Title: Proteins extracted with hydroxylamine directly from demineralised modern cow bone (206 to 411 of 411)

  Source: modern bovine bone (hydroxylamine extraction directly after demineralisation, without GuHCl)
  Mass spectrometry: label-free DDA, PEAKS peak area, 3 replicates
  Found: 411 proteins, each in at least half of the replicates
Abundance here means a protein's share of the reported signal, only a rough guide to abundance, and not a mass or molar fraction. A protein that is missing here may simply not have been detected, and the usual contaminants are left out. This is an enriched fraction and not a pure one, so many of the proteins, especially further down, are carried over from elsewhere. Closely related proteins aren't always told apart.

  Q9BGI4 (Peroxiredoxin 1) [2 ppm, detected in 2 of 3]
  DSTN (Destrin) [2 ppm]
  MIF (Macrophage migration inhibitory factor) [1.9 ppm]
  BLVRB (Flavin reductase (NADPH)) [1.9 ppm]
  CFL2 (Cofilin-2) [1.9 ppm]
  APOE (Apolipoprotein E) [1.9 ppm]
  A0A3Q1LY19 (L-lactate dehydrogenase) [1.9 ppm, detected in 2 of 3]
  HIST2H2BE (Histone H2B) [1.9 ppm]
  DPYSL2 (Dihydropyrimidinase-related protein 2) [1.9 ppm]
  MEPE (Matrix extracellular phosphoglycoprotein) [1.9 ppm]
  NME2 (Nucleoside diphosphate kinase B) [1.9 ppm]
  SERPINA1 (Alpha-1-antiproteinase) [1.9 ppm]
  AHNAK (AHNAK nucleoprotein) [1.9 ppm]
  A0A3Q1LPH5 (Gp_dh_N domain-containing protein) [1.8 ppm]
  PLG (Plasminogen) [1.8 ppm]
  CSRP1 (Cysteine and glycine-rich protein 1) [1.8 ppm]
  MYL12B (Myosin regulatory light chain 12B) [1.8 ppm]
  TKT (TKT protein) [1.7 ppm]
  ACTN2 (Alpha-actinin-2) [1.7 ppm]
  PRDX6 (Peroxiredoxin-6) [1.7 ppm]
  TPM4 (Tropomyosin 4) [1.6 ppm]
  TPM1 (Tropomyosin alpha-1 chain) [1.6 ppm]
  HNRNPD (HNRNPD protein) [1.5 ppm]
  PDGFRL (Platelet-derived growth factor receptor-like protein) [1.5 ppm]
  YWHAE (14-3-3 protein epsilon) [1.5 ppm]
  F8SWQ9 (Slow skeletal troponin I) [1.5 ppm]
  MYL6 (Myosin light polypeptide 6) [1.5 ppm]
  Q7M2Q9 (Rho protein GDP-dissociation inhibitor) [1.5 ppm]
  ARHGDIA (Rho GDP-dissociation inhibitor 1) [1.5 ppm]
  PLS3 (Plastin-3) [1.4 ppm]
  SERPINA3-7 (Serpin A3-7) [1.4 ppm]
  ALPL (Alkaline phosphatase, tissue-nonspecific isozyme) [1.4 ppm]
  PGAM1 (Phosphoglycerate mutase 1) [1.4 ppm]
  KCTD12 (Potassium channel tetramerization domain containing 12) [1.4 ppm]
  CAT (Catalase) [1.4 ppm]
  ORM1 (Alpha-1-acid glycoprotein) [1.4 ppm]
  GDI2 (Rab GDP dissociation inhibitor) [1.3 ppm]
  C8B (Complement component C8 beta chain) [1.3 ppm]
  H2AZ1 (Histone H2A.Z) [1.3 ppm]
  H2BE1 (Histone H2B) [1.3 ppm]
  HSP90AA1 (Heat shock protein HSP 90-alpha) [1.3 ppm]
  HABP2 (Factor VII-activating protease) [1.3 ppm]
  COL8A1 (Alpha 1 type VIII collagen) [1.2 ppm]
  ACTB (Actin, cytoplasmic 1) [1.2 ppm]
  SLIT3 (Slit guidance ligand 3) [1.2 ppm]
  IGF2 (Insulin-like growth factor II) [1.2 ppm]
  EMILIN1 (Elastin microfibril interfacer 1) [1.2 ppm]
  HAPLN3 (HAPLN3 protein) [1.1 ppm]
  HRG (Histidine-rich glycoprotein) [1.1 ppm]
  DPYSL3 (DPYSL3 protein) [1.1 ppm]
  YWHAZ (14-3-3 protein zeta/delta) [1.1 ppm]
  CCDC80 (Coiled-coil domain containing 80) [1.1 ppm]
  CALR (Calreticulin) [1 ppm]
  A0A3Q1MSF6 (Ig-like domain-containing protein) [1 ppm]
  DDAH2 (Putative hydrolase DDAH2) [1 ppm, detected in 2 of 3]
  CSRP3 (Cysteine and glycine-rich protein 3) [0.99 ppm, detected in 2 of 3]
  RPS8 (Small ribosomal subunit protein eS8) [0.94 ppm]
  OLFML1 (Olfactomedin like 1) [0.93 ppm]
  FABP4 (Fatty acid-binding protein adipocyte) [0.93 ppm]
  Q2KIU3 (Protein HP-25 homolog 2) [0.92 ppm]
  Q862L6 (60S ribosomal protein L12) [0.88 ppm]
  RPL12 (Large ribosomal subunit protein uL11) [0.88 ppm]
  CRP (Pentaxin) [0.83 ppm, detected in 2 of 3]
  ITIH1 (Inter-alpha-trypsin inhibitor heavy chain H1) [0.82 ppm]
  C5 (Complement C5a anaphylatoxin) [0.81 ppm]
  SEPTIN11 (Septin-11) [0.81 ppm]
  SEPTIN7 (Septin) [0.81 ppm]
  SEPTIN6 (Septin) [0.81 ppm]
  WDR1 (WD repeat-containing protein 1) [0.8 ppm]
  A0A3Q1M4L0 (HipN domain-containing protein) [0.78 ppm]
  Q7M2T6 (Band 3 anion transport protein) [0.78 ppm]
  CTSV (Cathepsin L2) [0.77 ppm]
  G5E513 (Ig mu chain C region) [0.76 ppm, detected in 2 of 3]
  Q9TS96 (Thymus HYPOCHOLESTEROLEMIC factor (TPHF) (Superoxide dismutase) (SOD)) [0.76 ppm]
  SOD1 (Superoxide dismutase [Cu-Zn]) [0.76 ppm]
  FSCN1 (Fascin) [0.73 ppm]
  MAN2B1 (Alpha-mannosidase) [0.72 ppm]
  VCP (Transitional endoplasmic reticulum ATPase) [0.71 ppm]
  CORO1C (Coronin) [0.68 ppm]
  THBS4 (Thrombospondin-4) [0.68 ppm]
  LOC107131209 (Uncharacterized protein) [0.68 ppm]
  LASP1 (LIM and SH3 domain protein 1) [0.67 ppm]
  RPL11 (Large ribosomal subunit protein uL5) [0.66 ppm]
  FKBP1A (Peptidyl-prolyl cis-trans isomerase FKBP1A) [0.65 ppm, detected in 2 of 3]
  TXNDC5 (Thioredoxin domain containing 5) [0.65 ppm]
  GPD1 (Glycerol-3-phosphate dehydrogenase [NAD(+)], cytoplasmic) [0.65 ppm]
  AHCY (Adenosylhomocysteinase) [0.61 ppm, detected in 2 of 3]
  YWHAG (14-3-3 protein gamma) [0.61 ppm, detected in 2 of 3]
  RPL18 (60S ribosomal protein L18) [0.61 ppm]
  HSPA1A (Heat shock 70 kDa protein 1A) [0.58 ppm, detected in 2 of 3]
  CP (Ceruloplasmin) [0.56 ppm]
  GAPDHS (Glyceraldehyde-3-phosphate dehydrogenase, testis-specific) [0.56 ppm]
  HSPD1 (60 kDa heat shock protein mitochondrial) [0.55 ppm]
  QSOX1 (Sulfhydryl oxidase) [0.55 ppm, detected in 2 of 3]
  FKBP9 (Peptidyl-prolyl cis-trans isomerase FKBP9) [0.53 ppm]
  AKR1A1 (Aldo-keto reductase family 1 member A1) [0.52 ppm]
  CKAP4 (Cytoskeleton associated protein 4) [0.52 ppm]
  VCL (Vinculin) [0.51 ppm]
  GSTM1 (Glutathione S-transferase Mu 1) [0.5 ppm]
  FLNC (Filamin C) [0.49 ppm]
  IGL@ (IGL@ protein) [0.49 ppm, detected in 2 of 3]
  CD36 (Platelet glycoprotein 4) [0.48 ppm]
  P81947 (Tubulin alpha-1B chain) [0.48 ppm]
  SOST (Sclerostin) [0.46 ppm, detected in 2 of 3]
  Q862C2 (ATP synthase subunit O mitochondrial) [0.45 ppm]
  ATP5PO (ATP synthase subunit O mitochondrial) [0.45 ppm]
  SERPINA3-2 (Serpin A3-2) [0.45 ppm, detected in 2 of 3]
  ITIH4 (Inter-alpha-trypsin inhibitor heavy chain H4) [0.44 ppm]
  PDLIM3 (PDZ and LIM domain protein 3) [0.43 ppm]
  RAB1A (RAB1A member RAS onco family) [0.43 ppm]
  RAB1B (Ras-related protein Rab-1B) [0.43 ppm]
  S100A11 (Protein S100) [0.42 ppm]
  PRKCSH (Glucosidase 2 subunit beta) [0.42 ppm]
  Q28194 (Thrombospondin-1) [0.42 ppm, detected in 2 of 3]
  GOT1 (Aspartate aminotransferase, cytoplasmic) [0.42 ppm]
  PCBP1 (Poly(rC)-binding protein 1) [0.41 ppm]
  PHOSPHO1 (Phosphoethanolamine/phosphocholine phosphatase 1) [0.41 ppm, detected in 2 of 3]
  RNH1 (Ribonuclease inhibitor) [0.4 ppm, detected in 2 of 3]
  FKBP10 (Peptidyl-prolyl cis-trans isomerase FKBP10) [0.4 ppm]
  CFI (Complement factor I) [0.39 ppm, detected in 2 of 3]
  RPL4 (60S ribosomal protein L4) [0.39 ppm]
  PLS1 (Plastin-1) [0.38 ppm]
  EZR (Ezrin) [0.38 ppm]
  GPX1 (Glutathione peroxidase 1) [0.38 ppm, detected in 2 of 3]
  RPL27 (Large ribosomal subunit protein eL27) [0.37 ppm]
  RPL27A (60S ribosomal protein L27a) [0.37 ppm]
  ATP5F1C (ATP synthase F(1) complex subunit gamma, mitochondrial) [0.37 ppm]
  A1XED1 (RPL7) [0.36 ppm]
  RPL7 (Large ribosomal subunit protein uL30) [0.36 ppm]
  E1BLQ8 (Uncharacterized protein) [0.36 ppm]
  PLCD1 (1-phosphatidylinositol 4,5-bisphosphate phosphodiesterase delta-1) [0.36 ppm]
  LOXL4 (Lysyl oxidase homolog 4) [0.35 ppm]
  A0A3Q1M032 (Ig mu chain C region) [0.35 ppm, detected in 2 of 3]
  RPLP2 (Large ribosomal subunit protein P2) [0.35 ppm, detected in 2 of 3]
  PLEC (Plectin) [0.34 ppm]
  SERPINA3-3 (Serpin A3-3) [0.34 ppm, detected in 2 of 3]
  RPL13A (Large ribosomal subunit protein uL13) [0.34 ppm]
  GOT2 (Aspartate aminotransferase, mitochondrial) [0.33 ppm]
  EEF1G (Elongation factor 1-gamma) [0.33 ppm, detected in 2 of 3]
  ACTC1 (Actin, alpha cardiac muscle 1) [0.33 ppm, detected in 2 of 3]
  RPL5 (Large ribosomal subunit protein uL18) [0.33 ppm]
  MXRA8 (Matrix remodeling-associated protein 8) [0.33 ppm, detected in 2 of 3]
  TPM3 (Tropomyosin alpha-3 chain) [0.31 ppm, detected in 2 of 3]
  RAC1 (Ras-related C3 botulinum toxin substrate 1) [0.3 ppm, detected in 2 of 3]
  E1BAT6 (Small ribosomal subunit protein uS9) [0.3 ppm]
  RPS16 (Small ribosomal subunit protein uS9) [0.3 ppm]
  HNRNPM (Heteroous nuclear ribonucleoprotein M) [0.29 ppm]
  ALDH2 (Aldehyde dehydrogenase, mitochondrial) [0.28 ppm, detected in 2 of 3]
  SEPTIN2 (Septin-2) [0.28 ppm, detected in 2 of 3]
  IGFALS (Insulin-like growth factor binding protein acid labile subunit) [0.28 ppm]
  ESD (S-formylglutathione hydrolase) [0.27 ppm, detected in 2 of 3]
  HNRNPA2B1 (Heterogeneous nuclear ribonucleoproteins A2/B1) [0.27 ppm]
  PNP (Purine nucleoside phosphorylase) [0.27 ppm]
  RPS4 (Small ribosomal subunit protein eS4) [0.27 ppm]
  ERP29 (Endoplasmic reticulum resident protein 29) [0.27 ppm, detected in 2 of 3]
  P4HA2 (Procollagen-proline 4-dioxygenase) [0.26 ppm, detected in 2 of 3]
  RPS2 (Small ribosomal subunit protein uS5) [0.25 ppm, detected in 2 of 3]
  A0A3Q1LT23 (Ribosomal_S5_C domain-containing protein) [0.25 ppm, detected in 2 of 3]
  TUBB4B (Tubulin beta-4B chain) [0.25 ppm]
  RPS24 (Small ribosomal subunit protein eS24) [0.24 ppm, detected in 2 of 3]
  RDX (Radixin) [0.24 ppm]
  APCS (Serum amyloid P-component) [0.23 ppm, detected in 2 of 3]
  HNRNPK (Heterogeneous nuclear ribonucleoprotein K) [0.23 ppm, detected in 2 of 3]
  RPS3A (Small ribosomal subunit protein eS1) [0.23 ppm, detected in 2 of 3]
  FLNB (Filamin B) [0.23 ppm]
  DNAJC3 (DnaJ homolog subfamily C member 3) [0.23 ppm]
  TMEM119 (Transmembrane protein 119) [0.23 ppm, detected in 2 of 3]
  HNRNPH1 (Heteroous nuclear ribonucleoprotein H1) [0.22 ppm]
  ATP2A1 (Sarcoplasmic/endoplasmic reticulum calcium ATPase 1) [0.22 ppm, detected in 2 of 3]
  HSPA6 (Heat shock protein family A (Hsp70) member 6) [0.21 ppm, detected in 2 of 3]
  LOC790312 (Purine nucleoside phosphorylase) [0.21 ppm, detected in 2 of 3]
  ANXA4 (Annexin A4) [0.21 ppm]
  ANXA6 (Annexin A6) [0.2 ppm]
  KERA (Keratocan) [0.19 ppm]
  PSMA8 (Proteasome subunit alpha type) [0.19 ppm, detected in 2 of 3]
  PSMA7 (Proteasome subunit alpha type) [0.19 ppm, detected in 2 of 3]
  A0A3Q1MTI8 (40S ribosomal protein S25) [0.19 ppm, detected in 2 of 3]
  RPS25 (Small ribosomal subunit protein eS25) [0.19 ppm, detected in 2 of 3]
  RPS28 (Small ribosomal subunit protein eS28) [0.18 ppm, detected in 2 of 3]
  RPS26 (40S ribosomal protein S26) [0.17 ppm, detected in 2 of 3]
  ATIC (Bifunctional purine biosynthesis protein ATIC) [0.17 ppm, detected in 2 of 3]
  RRBP1 (Ribosome binding protein 1) [0.16 ppm]
  RPS6 (Small ribosomal subunit protein eS6) [0.16 ppm, detected in 2 of 3]
  RBMX (RNA-binding motif protein X chromosome) [0.16 ppm]
  NCL (Nucleolin) [0.15 ppm, detected in 2 of 3]
  APRT (Adenine phosphoribosyltransferase) [0.15 ppm, detected in 2 of 3]
  EIF4A2 (RNA helicase) [0.14 ppm, detected in 2 of 3]
  EIF4A1 (Eukaryotic initiation factor 4A-I) [0.14 ppm, detected in 2 of 3]
  RNASE4 (Ribonuclease A family member 4) [0.13 ppm]
  ACO1 (Cytoplasmic aconitate hydratase) [0.13 ppm]
  F7 (Coagulation factor VII) [0.12 ppm, detected in 2 of 3]
  DES (Desmin) [0.12 ppm]
  RPLP0 (Large ribosomal subunit protein uL10) [0.12 ppm]
  A0A6B9SDY7 (Ig lamda chain variable region) [0.11 ppm, detected in 2 of 3]
  A0A6B9SBM2 (Ig lamda chain variable region) [0.11 ppm, detected in 2 of 3]
  HSPE1 (10 kDa heat shock protein, mitochondrial) [0.1 ppm, detected in 2 of 3]
  PDHA1 (Pyruvate dehydrogenase E1 component subunit alpha) [0.099 ppm, detected in 2 of 3]
  CKMT2 (Creatine kinase S-type, mitochondrial) [0.083 ppm, detected in 2 of 3]
  RPL14 (Large ribosomal subunit protein eL14) [0.08 ppm, detected in 2 of 3]
  COL14A1 (Collagen type XIV alpha 1 chain) [0.073 ppm, detected in 2 of 3]
  HSP90AB1 (Heat shock protein HSP 90-beta) [0.072 ppm, detected in 2 of 3]
  SYNCRIP (SYNCRIP protein) [0.069 ppm, detected in 2 of 3]
  TLN1 (Talin 1) [0.055 ppm, detected in 2 of 3]
  PRDX3 (Thioredoxin-dependent peroxide reductase, mitochondrial) [0.053 ppm, detected in 2 of 3]
  HSPA2 (Heat shock 70kDa protein 1A) [0.045 ppm, detected in 2 of 3]
  PYGL (Alpha-1 4 glucan phosphorylase) [0.028 ppm, detected in 2 of 3]